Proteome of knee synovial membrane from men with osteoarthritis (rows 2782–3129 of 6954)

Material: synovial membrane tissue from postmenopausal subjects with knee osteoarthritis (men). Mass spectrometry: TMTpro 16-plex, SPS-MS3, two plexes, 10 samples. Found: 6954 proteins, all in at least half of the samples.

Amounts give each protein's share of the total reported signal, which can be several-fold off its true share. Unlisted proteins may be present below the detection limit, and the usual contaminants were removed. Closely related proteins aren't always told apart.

3 beta-hydroxysteroid dehydrogenase type 7 (HSD3B7) [Q9H2F3]: 58 ppm; WD repeat-containing protein 13 (WDR13) [Q9H1Z4]: 58 ppm; Protein phosphatase inhibitor 2 (PPP1R2) [P41236]: 58 ppm; Translation initiation factor eIF2B subunit delta (EIF2B4) [Q9UI10]: 58 ppm; GPI-anchor transamidase component PIGT (PIGT) [Q969N2]: 58 ppm; Exportin-4 (XPO4) [Q9C0E2]: 58 ppm; Guanine nucleotide-binding protein G(i) subunit alpha-3 (GNAI3) [P08754]: 58 ppm; Rho guanine nucleotide exchange factor 11 (ARHGEF11) [O15085]: 58 ppm; Inactive tyrosine-protein kinase PEAK1 (PEAK1) [Q9H792]: 58 ppm; EKC/KEOPS complex subunit TP53RK (TP53RK) [Q96S44]: 58 ppm; Astrocytic phosphoprotein PEA-15 (PEA15) [Q15121]: 58 ppm; Sphingomyelin phosphodiesterase 4 (SMPD4) [Q9NXE4]: 58 ppm; CCR4-NOT transcription complex subunit 3 (CNOT3) [O75175]: 58 ppm; N-acetylglucosamine-6-sulfatase (GNS) [P15586]: 58 ppm; Partner of Y14 and mago (PYM1) [Q9BRP8]: 58 ppm; NIF3-like protein 1 (NIF3L1) [Q9GZT8]: 58 ppm; Unconventional myosin-Ig (MYO1G) [B0I1T2]: 58 ppm; Kinesin light chain 4 (KLC4) [Q9NSK0]: 58 ppm; Phosphatidylinositol 4-phosphate 3-kinase C2 domain-containing subunit alpha (PIK3C2A) [O00443]: 58 ppm; TGF-beta-activated kinase 1 and MAP3K7-binding protein 1 (TAB1) [Q15750]: 58 ppm; WD repeat and FYVE domain-containing protein 3 (WDFY3) [Q8IZQ1]: 58 ppm; ADAMTS-like protein 4 (ADAMTSL4) [Q6UY14]: 58 ppm; Cleavage stimulation factor subunit 3 (CSTF3) [Q12996]: 58 ppm; Mitochondrial import inner membrane translocase subunit Tim21 (TIMM21) [Q9BVV7]: 58 ppm; Ras-related protein R-Ras2 (RRAS2) [P62070]: 58 ppm; Carboxy-terminal domain RNA polymerase II polypeptide A small phosphatase 1 (CTDSP1) [Q9GZU7]: 58 ppm; FAS-associated factor 1 (FAF1) [Q9UNN5]: 57 ppm; Protein max (MAX) [P61244]: 57 ppm; Enoyl-[acyl-carrier-protein] reductase, mitochondrial (MECR) [Q9BV79]: 57 ppm.
Dedicator of cytokinesis protein 6 (DOCK6) [Q96HP0]: 57 ppm; Phospholysine phosphohistidine inorganic pyrophosphate phosphatase (LHPP) [Q9H008]: 57 ppm; Neuromodulin (GAP43) [P17677]: 57 ppm; Malectin (MLEC) [Q14165]: 57 ppm; Nuclear pore complex protein Nup88 (NUP88) [Q99567]: 57 ppm; GRIP and coiled-coil domain-containing protein 1 (GCC1) [Q96CN9]: 57 ppm; Ras-related protein Rab-8B (RAB8B) [Q92930]: 57 ppm; Serine/threonine-protein phosphatase 6 regulatory subunit 1 (PPP6R1) [Q9UPN7]: 57 ppm; ATP-binding cassette sub-family F member 3 (ABCF3) [Q9NUQ8]: 57 ppm; PDZ and LIM domain protein 2 (PDLIM2) [Q96JY6]: 57 ppm; Leucine-rich repeat flightless-interacting protein 2 (LRRFIP2) [Q9Y608]: 57 ppm; Rho-related GTP-binding protein RhoB (RHOB) [P62745]: 57 ppm; Steryl-sulfatase (STS) [P08842]: 57 ppm; Lethal(2) giant larvae protein homolog 1 (LLGL1) [Q15334]: 57 ppm; U6 snRNA-associated Sm-like protein LSm6 (LSM6) [P62312]: 57 ppm; Endoplasmic reticulum membrane protein complex subunit 7 (EMC7) [Q9NPA0]: 57 ppm; Tubulin--tyrosine ligase-like protein 12 (TTLL12) [Q14166]: 57 ppm; H/ACA ribonucleoprotein complex subunit 2 (NHP2) [Q9NX24]: 57 ppm; Anamorsin (CIAPIN1) [Q6FI81]: 57 ppm; Small ribosomal subunit protein mS29 (DAP3) [P51398]: 57 ppm; Myotubularin-related protein 5 (SBF1) [O95248]: 57 ppm; 5'-3' exonuclease PLD3 (PLD3) [Q8IV08]: 57 ppm; Rho family-interacting cell polarization regulator 1 (RIPOR1) [Q6ZS17]: 57 ppm; Histidine--tRNA ligase, mitochondrial (HARS2) [P49590]: 57 ppm; Peroxisomal membrane protein PEX14 (PEX14) [O75381]: 57 ppm; Latent-transforming growth factor beta-binding protein 3 (LTBP3) [Q9NS15]: 57 ppm; Rho GTPase-activating protein 25 (ARHGAP25) [P42331]: 57 ppm; Enoyl-CoA delta isomerase 1, mitochondrial (ECI1) [P42126]: 57 ppm; Endoglin (ENG) [P17813]: 56 ppm.
Ficolin-3 (FCN3) [O75636]: 56 ppm; GTP-binding protein 10 (GTPBP10) [A4D1E9]: 56 ppm; Zinc finger protein 330 (ZNF330) [Q9Y3S2]: 56 ppm; ATP-binding cassette sub-family A member 6 (ABCA6) [Q8N139]: 56 ppm; NADH dehydrogenase [ubiquinone] 1 alpha subcomplex subunit 8 (NDUFA8) [P51970]: 56 ppm; ATPase family gene 2 protein homolog A (AFG2A) [Q8NB90]: 56 ppm; Ragulator complex protein LAMTOR2 (LAMTOR2) [Q9Y2Q5]: 56 ppm; Guanine nucleotide-exchange factor SEC12 (PREB) [Q9HCU5]: 56 ppm; Polyadenylate-binding protein 2 (PABPN1) [Q86U42]: 56 ppm; FYVE, RhoGEF and PH domain-containing protein 4 (FGD4) [Q96M96]: 56 ppm; Histone deacetylase 2 (HDAC2) [Q92769]: 56 ppm; SNARE-associated protein Snapin (SNAPIN) [O95295]: 56 ppm; Copper transport protein ATOX1 (ATOX1) [O00244]: 56 ppm; Tyrosine-protein phosphatase non-receptor type 13 (PTPN13) [Q12923]: 56 ppm; Small ribosomal subunit protein uS7m (MRPS7) [Q9Y2R9]: 56 ppm; DNA fragmentation factor subunit alpha (DFFA) [O00273]: 56 ppm; Dedicator of cytokinesis protein 4 (DOCK4) [Q8N1I0]: 56 ppm; E3 ubiquitin-protein ligase makorin-2 (MKRN2) [Q9H000]: 56 ppm; Stimulator of interferon genes protein (STING1) [Q86WV6]: 56 ppm; Armadillo repeat-containing protein 8 (ARMC8) [Q8IUR7]: 56 ppm; PCI domain-containing protein 2 (PCID2) [Q5JVF3]: 56 ppm; Neudesin (NENF) [Q9UMX5]: 56 ppm; Mannosyl-oligosaccharide 1,2-alpha-mannosidase IA (MAN1A1) [P33908]: 56 ppm; Death-associated protein kinase 3 (DAPK3) [O43293]: 56 ppm; Peroxisomal membrane protein 11B (PEX11B) [O96011]: 56 ppm; Ras-related protein Rab-4A (RAB4A) [P20338]: 56 ppm; Osteoclast-stimulating factor 1 (OSTF1) [Q92882]: 56 ppm; Copine-8 (CPNE8) [Q86YQ8]: 56 ppm; Trafficking protein particle complex subunit 3 (TRAPPC3) [O43617]: 56 ppm.
WD repeat-containing protein 26 (WDR26) [Q9H7D7]: 56 ppm; AP2-associated protein kinase 1 (AAK1) [Q2M2I8]: 56 ppm; Deaminated glutathione amidase (NIT1) [Q86X76]: 56 ppm; Acetyl-CoA acetyltransferase, cytosolic (ACAT2) [Q9BWD1]: 56 ppm; Solute carrier family 12 member 7 (SLC12A7) [Q9Y666]: 56 ppm; Lipid droplet-regulating VLDL assembly factor AUP1 (AUP1) [Q9Y679]: 55 ppm; WD repeat domain phosphoinositide-interacting protein 2 (WIPI2) [Q9Y4P8]: 55 ppm; Mitochondrial import inner membrane translocase subunit TIM50 (TIMM50) [Q3ZCQ8]: 55 ppm; Lysozyme C (LYZ) [P61626]: 55 ppm; Plexin-D1 (PLXND1) [Q9Y4D7]: 55 ppm; Peroxisomal carnitine O-octanoyltransferase (CROT) [Q9UKG9]: 55 ppm; Tyrosine-protein kinase Fes/Fps (FES) [P07332]: 55 ppm; Heterogeneous nuclear ribonucleoprotein H (HNRNPH1) [P31943]: 55 ppm; DNA-directed RNA polymerase I subunit RPA49 (POLR1E) [Q9GZS1]: 55 ppm; 60S ribosomal export protein NMD3 (NMD3) [Q96D46]: 55 ppm; WASH complex subunit 3 (WASHC3) [Q9Y3C0]: 55 ppm; WD repeat-containing protein 35 (WDR35) [Q9P2L0]: 55 ppm; Papilin (PAPLN) [O95428]: 55 ppm; Putative peptidyl-tRNA hydrolase PTRHD1 (PTRHD1) [Q6GMV3]: 55 ppm; Cytosolic Fe-S cluster assembly factor NUBP1 (NUBP1) [P53384]: 55 ppm; DNA-directed RNA polymerase I subunit RPA1 (POLR1A) [O95602]: 55 ppm; Hemicentin-2 (HMCN2) [Q8NDA2]: 55 ppm; 1-acyl-sn-glycerol-3-phosphate acyltransferase gamma (AGPAT3) [Q9NRZ7]: 55 ppm; V-type proton ATPase subunit d 1 (ATP6V0D1) [P61421]: 55 ppm; Lys-63-specific deubiquitinase BRCC36 (BRCC3) [P46736]: 55 ppm; Cullin-4A (CUL4A) [Q13619]: 55 ppm; Replication factor C subunit 3 (RFC3) [P40938]: 55 ppm; CD63 antigen (CD63) [P08962]: 55 ppm; cAMP-dependent protein kinase catalytic subunit alpha (PRKACA) [P17612]: 55 ppm.
Oxaloacetate tautomerase FAHD1, mitochondrial (FAHD1) [Q6P587]: 55 ppm; Kinesin-like protein KIF7 (KIF7) [Q2M1P5]: 55 ppm; Carboxypeptidase D (CPD) [O75976]: 55 ppm; HEAT repeat-containing protein 5B (HEATR5B) [Q9P2D3]: 55 ppm; Vesicle transport protein SEC20 (BNIP1) [Q12981]: 55 ppm; Phospholipase D1 (PLD1) [Q13393]: 55 ppm; Growth hormone-inducible transmembrane protein (GHITM) [Q9H3K2]: 55 ppm; Reticulocalbin-2 (RCN2) [Q14257]: 55 ppm; SWI/SNF-related matrix-associated actin-dependent regulator of chromatin subfamily D member 2 (SMARCD2) [Q92925]: 55 ppm; Docking protein 2 (DOK2) [O60496]: 55 ppm; Vacuolar protein sorting-associated protein 16 homolog (VPS16) [Q9H269]: 55 ppm; UDP-N-acetylglucosamine--dolichyl-phosphate N-acetylglucosaminephosphotransferase (DPAGT1) [Q9H3H5]: 55 ppm; RWD domain-containing protein 1 (RWDD1) [Q9H446]: 54 ppm; Low affinity immunoglobulin gamma Fc region receptor III-A (FCGR3A) [P08637]: 54 ppm; Leucine-rich repeat-containing protein 40 (LRRC40) [Q9H9A6]: 54 ppm; Casein kinase II subunit alpha' (CSNK2A2) [P19784]: 54 ppm; Zinc finger FYVE domain-containing protein 1 (ZFYVE1) [Q9HBF4]: 54 ppm; Enhancer of mRNA-decapping protein 3 (EDC3) [Q96F86]: 54 ppm; Methionine aminopeptidase 2 (METAP2) [P50579]: 54 ppm; Interleukin-1 receptor-associated kinase 4 (IRAK4) [Q9NWZ3]: 54 ppm; Pro-cathepsin H (CTSH) [P09668]: 54 ppm; Sushi, nidogen and EGF-like domain-containing protein 1 (SNED1) [Q8TER0]: 54 ppm; Spermatogenesis-defective protein 39 homolog (VIPAS39) [Q9H9C1]: 54 ppm; Small subunit processome component 20 homolog (UTP20) [O75691]: 54 ppm; Nurim (NRM) [Q8IXM6]: 54 ppm; Peptidyl-prolyl cis-trans isomerase-like 1 (PPIL1) [Q9Y3C6]: 54 ppm; Thrombospondin-2 (THBS2) [P35442]: 54 ppm; EF-hand domain-containing protein D1 (EFHD1) [Q9BUP0]: 54 ppm; ATP synthase peripheral stalk subunit F6, mitochondrial (ATP5PF) [P18859]: 54 ppm.
tRNA (guanine(6)-N(2))-methyltransferase THUMP3 (THUMPD3) [Q9BV44]: 54 ppm; Immunoglobulin heavy variable 1-69 (IGHV1-69) [P01742]: 54 ppm; CTP synthase 2 (CTPS2) [Q9NRF8]: 54 ppm; Tubulin-specific chaperone E (TBCE) [Q15813]: 53 ppm; Tyrosine-protein kinase BTK (BTK) [Q06187]: 53 ppm; Tubulin polymerization-promoting protein (TPPP) [O94811]: 53 ppm; Golgi-resident adenosine 3',5'-bisphosphate 3'-phosphatase (BPNT2) [Q9NX62]: 53 ppm; Prostaglandin reductase 2 (PTGR2) [Q8N8N7]: 53 ppm; Coatomer subunit zeta-2 (COPZ2) [Q9P299]: 53 ppm; Alpha-ketoglutarate-dependent dioxygenase FTO (FTO) [Q9C0B1]: 53 ppm; Outer mitochondrial transmembrane helix translocase (ATAD1) [Q8NBU5]: 53 ppm; Malonate--CoA ligase ACSF3, mitochondrial (ACSF3) [Q4G176]: 53 ppm; Peptidyl-prolyl cis-trans isomerase F, mitochondrial (PPIF) [P30405]: 53 ppm; Polyadenylate-binding protein-interacting protein 1 (PAIP1) [Q9H074]: 53 ppm; 3-hydroxyanthranilate 3,4-dioxygenase (HAAO) [P46952]: 53 ppm; RNA helicase aquarius (AQR) [O60306]: 53 ppm; GDP-fucose protein O-fucosyltransferase 1 (POFUT1) [Q9H488]: 53 ppm; C-terminal-binding protein 2 (CTBP2) [P56545]: 53 ppm; Oxysterol-binding protein-related protein 11 (OSBPL11) [Q9BXB4]: 53 ppm; Ubiquitin-like-conjugating enzyme ATG3 (ATG3) [Q9NT62]: 53 ppm; eIF-2-alpha kinase GCN2 (EIF2AK4) [Q9P2K8]: 53 ppm; GDP-fucose protein O-fucosyltransferase 2 (POFUT2) [Q9Y2G5]: 53 ppm; Protein N-terminal asparagine amidohydrolase (NTAN1) [Q96AB6]: 53 ppm; Constitutive coactivator of peroxisome proliferator-activated receptor gamma (FAM120B) [Q96EK7]: 53 ppm; Ribonuclease 4 (RNASE4) [P34096]: 53 ppm; Thioredoxin reductase 2, mitochondrial (TXNRD2) [Q9NNW7]: 53 ppm; Beclin-1 (BECN1) [Q14457]: 53 ppm; Peptidyl-prolyl cis-trans isomerase FKBP8 (FKBP8) [Q14318]: 53 ppm; Tumor protein D53 (TPD52L1) [Q16890]: 53 ppm.
Shiftless antiviral inhibitor of ribosomal frameshifting protein (SHFL) [Q9NUL5]: 52 ppm; Pseudouridylate synthase 7 homolog (PUS7) [Q96PZ0]: 52 ppm; E3 ubiquitin-protein ligase NEDD4 (NEDD4) [P46934]: 52 ppm; ADP-ribosyl cyclase/cyclic ADP-ribose hydrolase 1 (CD38) [P28907]: 52 ppm; Splicing factor U2AF 35 kDa subunit (U2AF1) [Q01081]: 52 ppm; P-selectin (SELP) [P16109]: 52 ppm; Lysophospholipid acyltransferase 5 (LPCAT3) [Q6P1A2]: 52 ppm; Actin nucleation-promoting factor WAS (WAS) [P42768]: 52 ppm; Ras-related protein Rab-4B (RAB4B) [P61018]: 52 ppm; NADH dehydrogenase [ubiquinone] 1 alpha subcomplex assembly factor 2 (NDUFAF2) [Q8N183]: 52 ppm; Bis(monoacylglycero)phosphate synthase CLN5 (CLN5) [O75503]: 52 ppm; Serine/threonine-protein phosphatase 2A catalytic subunit alpha isoform (PPP2CA) [P67775]: 52 ppm; FHF complex subunit HOOK interacting protein 2A (FHIP2A) [Q5W0V3]: 52 ppm; High mobility group nucleosome-binding domain-containing protein 3 (HMGN3) [Q15651]: 52 ppm; WD repeat-containing protein 7 (WDR7) [Q9Y4E6]: 52 ppm; CTTNBP2 N-terminal-like protein (CTTNBP2NL) [Q9P2B4]: 52 ppm; Ras-related GTP-binding protein A (RRAGA) [Q7L523]: 52 ppm; Proteasome subunit beta type-5 (PSMB5) [P28074]: 52 ppm; Large ribosomal subunit protein mL62 (MRPL58) [Q14197]: 52 ppm; Phospholipase D2 (PLD2) [O14939]: 52 ppm; Serine/threonine-protein phosphatase 6 regulatory ankyrin repeat subunit A (ANKRD28) [O15084]: 52 ppm; Cotranscriptional regulator ARB2A (ARB2A) [Q8WUF8]: 52 ppm; Pre-mRNA-splicing regulator WTAP (WTAP) [Q15007]: 52 ppm; MOB kinase activator 2 (MOB2) [Q70IA6]: 52 ppm; Coiled-coil and C2 domain-containing protein 1B (CC2D1B) [Q5T0F9]: 52 ppm; Cleavage and polyadenylation specificity factor subunit 1 (CPSF1) [Q10570]: 52 ppm; Tubulin beta-2A chain (TUBB2A) [Q13885]: 52 ppm; Alkaline phosphatase, tissue-nonspecific isozyme (ALPL) [P05186]: 52 ppm; Polypeptide N-acetylgalactosaminyltransferase 1 (GALNT1) [Q10472]: 52 ppm.
Mitochondrial amidoxime-reducing component 1 (MTARC1) [Q5VT66]: 51 ppm; Toll-interacting protein (TOLLIP) [Q9H0E2]: 51 ppm; Histone deacetylase complex subunit SAP18 (SAP18) [O00422]: 51 ppm; Protein prune homolog 2 (PRUNE2) [Q8WUY3]: 51 ppm; Complement factor H-related protein 2 (CFHR2) [P36980]: 51 ppm; Toll-like receptor 8 (TLR8) [Q9NR97]: 51 ppm; Homer protein homolog 3 (HOMER3) [Q9NSC5]: 51 ppm; Biorientation of chromosomes in cell division protein 1-like 1 (BOD1L1) [Q8NFC6]: 51 ppm; Nuclear receptor coactivator 5 (NCOA5) [Q9HCD5]: 51 ppm; Myotubularin-related protein 9 (MTMR9) [Q96QG7]: 51 ppm; pre-rRNA 2'-O-ribose RNA methyltransferase FTSJ3 (FTSJ3) [Q8IY81]: 51 ppm; Protein NDRG3 (NDRG3) [Q9UGV2]: 51 ppm; Developmentally-regulated GTP-binding protein 1 (DRG1) [Q9Y295]: 51 ppm; DNA replication licensing factor MCM6 (MCM6) [Q14566]: 51 ppm; Tripartite motif-containing protein 3 (TRIM3) [O75382]: 51 ppm; Ribonucleoside-diphosphate reductase large subunit (RRM1) [P23921]: 51 ppm; Pre-mRNA-splicing factor SPF27 (BCAS2) [O75934]: 51 ppm; Peroxisomal trans-2-enoyl-CoA reductase (PECR) [Q9BY49]: 51 ppm; Protein mago nashi homolog 2 (MAGOHB) [Q96A72]: 51 ppm; CLIP-associating protein 1 (CLASP1) [Q7Z460]: 51 ppm; Rho GTPase-activating protein 35 (ARHGAP35) [Q9NRY4]: 51 ppm; Eukaryotic translation initiation factor 2D (EIF2D) [P41214]: 51 ppm; Histone H1.2 (H1-2) [P16403]: 51 ppm; Arginine and glutamate-rich protein 1 (ARGLU1) [Q9NWB6]: 51 ppm; Intraflagellar transport protein 122 homolog (IFT122) [Q9HBG6]: 51 ppm; Intraflagellar transport protein 27 homolog (IFT27) [Q9BW83]: 51 ppm; CTP synthase 1 (CTPS1) [P17812]: 51 ppm; Armadillo repeat-containing protein 6 (ARMC6) [Q6NXE6]: 51 ppm; Rho GTPase-activating protein 24 (ARHGAP24) [Q8N264]: 51 ppm.
U2 small nuclear ribonucleoprotein B'' (SNRPB2) [P08579]: 51 ppm; Magnesium-dependent phosphatase 1 (MDP1) [Q86V88]: 51 ppm; Midasin (MDN1) [Q9NU22]: 51 ppm; Nuclear receptor-binding factor 2 (NRBF2) [Q96F24]: 51 ppm; Glutaredoxin-1 (GLRX) [P35754]: 51 ppm; Cytosolic Fe-S cluster assembly factor NUBP2 (NUBP2) [Q9Y5Y2]: 50 ppm; Neuronal growth regulator 1 (NEGR1) [Q7Z3B1]: 50 ppm; COMM domain-containing protein 10 (COMMD10) [Q9Y6G5]: 50 ppm; Phenylalanine--tRNA ligase, mitochondrial (FARS2) [O95363]: 50 ppm; Transcriptional repressor protein YY1 (YY1) [P25490]: 50 ppm; Peroxisomal bifunctional enzyme (EHHADH) [Q08426]: 50 ppm; Sorting nexin-8 (SNX8) [Q9Y5X2]: 50 ppm; Formin-like protein 2 (FMNL2) [Q96PY5]: 50 ppm; Trafficking protein particle complex subunit 6B (TRAPPC6B) [Q86SZ2]: 50 ppm; E3 ubiquitin-protein ligase BRE1A (RNF20) [Q5VTR2]: 50 ppm; DCN1-like protein 1 (DCUN1D1) [Q96GG9]: 50 ppm; CYFIP-related Rac1 interactor A (CYRIA) [Q9H0Q0]: 50 ppm; Vesicle-associated membrane protein 7 (VAMP7) [P51809]: 50 ppm; SWI/SNF-related matrix-associated actin-dependent regulator of chromatin subfamily A member 4 (SMARCA4) [P51532]: 50 ppm; Lactadherin (MFGE8) [Q08431]: 50 ppm; Trafficking protein particle complex subunit 13 (TRAPPC13) [A5PLN9]: 50 ppm; Disabled homolog 2-interacting protein (DAB2IP) [Q5VWQ8]: 50 ppm; Sorting nexin-33 (SNX33) [Q8WV41]: 50 ppm; Zinc finger E-box-binding homeobox 2 (ZEB2) [O60315]: 50 ppm; Alpha-N-acetylgalactosaminidase (NAGA) [P17050]: 50 ppm; Palmitoyltransferase ZDHHC17 (ZDHHC17) [Q8IUH5]: 50 ppm; Oxaloacetate tautomerase FAHD2A, mitochondrial (FAHD2A) [Q96GK7]: 50 ppm; Dehydrogenase/reductase SDR family member 7B (DHRS7B) [Q6IAN0]: 50 ppm; MOB kinase activator 1B (MOB1B) [Q7L9L4]: 50 ppm.
ELMO domain-containing protein 2 (ELMOD2) [Q8IZ81]: 50 ppm; Atypical kinase COQ8A, mitochondrial (COQ8A) [Q8NI60]: 50 ppm; Ig-like domain-containing protein (A0A0J9YY99): 50 ppm; Tyrosine-protein phosphatase non-receptor type 9 (PTPN9) [P43378]: 50 ppm; Brefeldin A-inhibited guanine nucleotide-exchange protein 2 (ARFGEF2) [Q9Y6D5]: 50 ppm; Guanine nucleotide-binding protein G(o) subunit alpha (GNAO1) [P09471]: 50 ppm; Small ribosomal subunit protein uS15m (MRPS15) [P82914]: 50 ppm; Vacuolar protein sorting-associated protein 37A (VPS37A) [Q8NEZ2]: 50 ppm; Disco-interacting protein 2 homolog A (DIP2A) [Q14689]: 50 ppm; Tether containing UBX domain for GLUT4 (ASPSCR1) [Q9BZE9]: 50 ppm; Interleukin-1 receptor accessory protein (IL1RAP) [Q9NPH3]: 50 ppm; BAR/IMD domain-containing adapter protein 2 (BAIAP2) [Q9UQB8]: 50 ppm; Macrophage receptor MARCO (MARCO) [Q9UEW3]: 50 ppm; Cell adhesion molecule 1 (CADM1) [Q9BY67]: 50 ppm; Proteasome subunit beta type-3 (PSMB3) [P49720]: 50 ppm; Spermidine synthase (SRM) [P19623]: 49 ppm; Alpha-1,3-mannosyl-glycoprotein 2-beta-N-acetylglucosaminyltransferase (MGAT1) [P26572]: 49 ppm; Ubiquitin thioesterase otulin (OTULIN) [Q96BN8]: 49 ppm; Trans-3-hydroxy-L-proline dehydratase (L3HYPDH) [Q96EM0]: 49 ppm; Monocarboxylate transporter 1 (SLC16A1) [P53985]: 49 ppm; Immunity-related GTPase family Q protein (IRGQ) [Q8WZA9]: 49 ppm; Heterogeneous nuclear ribonucleoprotein A/B (HNRNPAB) [Q99729]: 49 ppm; DNA mismatch repair protein Msh2 (MSH2) [P43246]: 49 ppm; Pleckstrin homology domain-containing family M member 2 (PLEKHM2) [Q8IWE5]: 49 ppm; DNA replication licensing factor MCM3 (MCM3) [P25205]: 49 ppm; Platelet-activating factor acetylhydrolase IB subunit alpha2 (PAFAH1B2) [P68402]: 49 ppm; Calcium uniporter regulatory subunit MCUb, mitochondrial (MCUB) [Q9NWR8]: 49 ppm; Synaptosomal-associated protein 29 (SNAP29) [O95721]: 49 ppm; Regulatory-associated protein of mTOR (RPTOR) [Q8N122]: 49 ppm.
Ubiquitin-conjugating enzyme E2 Z (UBE2Z) [Q9H832]: 49 ppm; HLA class I histocompatibility antigen, alpha chain E (HLA-E) [P13747]: 49 ppm; Zinc finger CCCH domain-containing protein 14 (ZC3H14) [Q6PJT7]: 49 ppm; Glia maturation factor beta (GMFB) [P60983]: 49 ppm; Progesterone-induced-blocking factor 1 (PIBF1) [Q8WXW3]: 49 ppm; Cadherin-11 (CDH11) [P55287]: 49 ppm; mRNA export factor RAE1 (RAE1) [P78406]: 49 ppm; Dr1-associated corepressor (DRAP1) [Q14919]: 49 ppm; Phosphatidylinositol 5-phosphate 4-kinase type-2 gamma (PIP4K2C) [Q8TBX8]: 49 ppm; N-acetylgalactosamine-6-sulfatase (GALNS) [P34059]: 49 ppm; Calcineurin B homologous protein 1 (CHP1) [Q99653]: 49 ppm; Alpha-L-iduronidase (IDUA) [P35475]: 49 ppm; Small ribosomal subunit protein mS22 (MRPS22) [P82650]: 49 ppm; Epimerase family protein SDR39U1 (SDR39U1) [Q9NRG7]: 49 ppm; Protein RER1 (RER1) [O15258]: 49 ppm; Clustered mitochondria protein homolog (CLUH) [O75153]: 49 ppm; Schlafen family member 11 (SLFN11) [Q7Z7L1]: 49 ppm; Vitamin K epoxide reductase complex subunit 1 (VKORC1) [Q9BQB6]: 49 ppm; Long-chain-fatty-acid--CoA ligase 5 (ACSL5) [Q9ULC5]: 49 ppm; Diacylglycerol lipase-beta (DAGLB) [Q8NCG7]: 48 ppm; MMS19 nucleotide excision repair protein homolog (MMS19) [Q96T76]: 48 ppm; CDGSH iron-sulfur domain-containing protein 3, mitochondrial (CISD3) [P0C7P0]: 48 ppm; Son of sevenless homolog 1 (SOS1) [Q07889]: 48 ppm; Zinc finger FYVE domain-containing protein 21 (ZFYVE21) [Q9BQ24]: 48 ppm; Transducin beta-like protein 3 (TBL3) [Q12788]: 48 ppm; UBX domain-containing protein 1 (UBXN1) [Q04323]: 48 ppm; Transmembrane emp24 domain-containing protein 1 (TMED1) [Q13445]: 48 ppm; Apoptotic protease-activating factor 1 (APAF1) [O14727]: 48 ppm; Protein phosphatase 1F (PPM1F) [P49593]: 48 ppm.
Choline transporter-like protein 2 (SLC44A2) [Q8IWA5]: 48 ppm; Crk-like protein (CRKL) [P46109]: 48 ppm; Cathepsin Z (CTSZ) [Q9UBR2]: 48 ppm; Pleckstrin homology-like domain family A member 3 (PHLDA3) [Q9Y5J5]: 48 ppm; Centrin-2 (CETN2) [P41208]: 48 ppm; Pleckstrin (PLEK) [P08567]: 48 ppm; Selenoprotein W (SELENOW) [P63302]: 48 ppm; IQ motif and SEC7 domain-containing protein 1 (IQSEC1) [Q6DN90]: 48 ppm; Intermembrane lipid transfer protein VPS13D (VPS13D) [Q5THJ4]: 48 ppm; Ras GTPase-activating protein 1 (RASA1) [P20936]: 48 ppm; DnaJ homolog subfamily C member 7 (DNAJC7) [Q99615]: 48 ppm; Arpin (ARPIN) [Q7Z6K5]: 48 ppm; Protein PRRC2A (PRRC2A) [P48634]: 48 ppm; Crooked neck-like protein 1 (CRNKL1) [Q9BZJ0]: 48 ppm; Diphosphoinositol polyphosphate phosphohydrolase 1 (NUDT3) [O95989]: 48 ppm; sn-1-specific diacylglycerol lipase ABHD11 (ABHD11) [Q8NFV4]: 48 ppm; AT-rich interactive domain-containing protein 1A (ARID1A) [O14497]: 48 ppm; Uncharacterized protein C1orf198 (C1orf198) [Q9H425]: 48 ppm; Platelet basic protein (PPBP) [P02775]: 48 ppm; Phospholipid phosphatase 1 (PLPP1) [O14494]: 48 ppm; Heme oxygenase 1 (HMOX1) [P09601]: 48 ppm; Spatacsin (SPG11) [Q96JI7]: 48 ppm; Metalloproteinase inhibitor 3 (TIMP3) [P35625]: 47 ppm; Rho GTPase-activating protein 5 (ARHGAP5) [Q13017]: 47 ppm; Haptoglobin-related protein (HPR) [P00739]: 47 ppm; Telomerase protein component 1 (TEP1) [Q99973]: 47 ppm; Sterol-4-alpha-carboxylate 3-dehydrogenase, decarboxylating (NSDHL) [Q15738]: 47 ppm; GDP-Man:Man(3)GlcNAc(2)-PP-Dol alpha-1,2-mannosyltransferase (ALG11) [Q2TAA5]: 47 ppm; Testis-expressed protein 264 (TEX264) [Q9Y6I9]: 47 ppm.